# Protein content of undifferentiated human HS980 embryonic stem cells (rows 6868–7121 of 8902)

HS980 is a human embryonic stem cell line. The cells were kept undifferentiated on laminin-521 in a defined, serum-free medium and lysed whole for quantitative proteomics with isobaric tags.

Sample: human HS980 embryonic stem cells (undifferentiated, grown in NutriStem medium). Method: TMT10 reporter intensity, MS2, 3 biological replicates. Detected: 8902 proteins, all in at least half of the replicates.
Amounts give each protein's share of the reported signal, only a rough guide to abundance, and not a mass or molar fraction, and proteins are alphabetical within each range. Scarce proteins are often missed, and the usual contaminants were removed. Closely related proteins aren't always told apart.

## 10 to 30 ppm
  ACHE
  ADAT3
  AJUBA
  ALKBH8
  ANKRD40
  AP3S2
  APBB1
  APPBP2
  ARHGEF26
  ARHGEF4
  ASAP3
  ATAT1
  ATP9A
  ATXN1L
  BLOC1S3
  BMP1
  BORCS6
  BRIP1
  BRWD3
  BST2
  C2CD3
  CAB39L
  CD99L2
  CDAN1
  CDC42SE2
  CDH5
  CENPM
  CEP120
  CES1
  CKAP2L
  CLIC3
  CLN5
  COA1
  COCH
  COX15
  CRACD
  CROT
  CRY1
  CSF2RA
  DAD1
  DCAF10
  DCAF15
  DCAF5
  DCAF6
  DDA1
  DENND3
  DENND6A
  DESI1
  DSTYK
  EIF4EBP1
  ELMO3
  ELP4
  EMP3
  EPB41L4B
  FAM234A
  FANCB
  FBXL20
  FGFBP3
  FUCA1
  FUT11
  GALNT3
  GAMT
  GATA3
  GET1
  GNB4
  GNPTG
  GPATCH11
  HDAC10
  HSD11B2
  HSPB2
  HUS1
  IDUA
  IGFBP7
  IRF9
  ITM2B
  ITPRIP
  JAG1
  KANSL2
  KIAA0930
  KRIT1
  LARP6
  LDAF1
  MAP4K2
  MAPK13
  METTL17
  MLLT10
  MLPH
  MOCS1
  MRPL32
  MT-ATP6
  MTFR1
  MYL3
  MYPN
  NAB1
  NANP
  NBR1
  NDN
  NDOR1
  NDUFV3
  NEBL
  NLRX1
  NR2C1
  OAS3
  OTULINL
  OVCA2
  OXTR
  PABIR2
  PCBP4
  PCDH18
  PCSK5
  PCSK9
  PDE3A
  PDE6D
  PEX11B
  PFKFB2
  PIGO
  PIP4P2
  PKN3
  PLEKHA2
  PLEKHO1
  PLXNA3
  PMAIP1
  POGK
  PPIC
  PPP1R11
  PPP1R14B
  PPP2R3C
  PRKAA2
  PRKAB2
  PROCR
  PSEN1
  PTK2B
  PTPRS
  PTX3
  PYGO2
  RAB19
  RAB22A
  RAB33A
  RBM18
  RHOU
  RLF
  RMC1
  RNF149
  RNF216
  RUNDC1
  RUNX1T1
  SAV1
  SAYSD1
  SCAI
  SCARA3
  SCUBE3
  SELENOW
  SEMA5A
  SFT2D3
  SKIL
  SLC25A21
  SLC2A13
  SLC35E1
  SLIT2
  SNAP47
  SP6
  STARD4
  STRA6
  SUMF1
  SUPT7L
  TAGLN3
  TBC1D25
  TCEANC2
  TMEM160
  TMEM59
  TRMT11
  TSPAN3
  TTC21B
  TTC9C
  TYW3
  UBALD1
  UBXN2B
  UGT8
  USP1
  USP20
  VPS13B
  VPS26C
  WDR19
  WNK4
  WWP1
  XIRP2
  YPEL5
  ZBTB11
  ZBTB3
  ZER1
  ZFHX3
  ZNF141
  ZNF277
  ZNF629
  ZNF740
  ZNF770

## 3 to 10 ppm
  ABAT
  ACTN4
  ADGRE5
  ANTXR2
  ARHGEF10L
  C2orf76
  CBX6
  CDK18
  CFAP410
  CNNM2
  CNST
  COMTD1
  COPRS
  FAR2
  FOXJ3
  HINT3
  ICA1
  IFI35
  ING3
  ITGA4
  MAML2
  MAST4
  MIEF2
  MSL3
  MSX2
  MT1E
  NECTIN3
  NECTIN4
  NELL2
  PCDHB2
  PCDHGB6/PCDHGB3
  PDE1C
  POM121
  PPP1R3D
  PRKCB
  PSMC3IP
  PWWP3A
  RASGRP2
  RNF10
  SDSL
  SERGEF
  SH3BP5
  SNX14
  SOCS6
  SPHK2
  SPPL2B
  STAMBPL1
  SUFU
  SUPT3H
  TBC1D20
  TENT5B
  TET1
  TMUB2
  TNRC6C
  TOR4A
  UST
  ZNF260
  ZNF865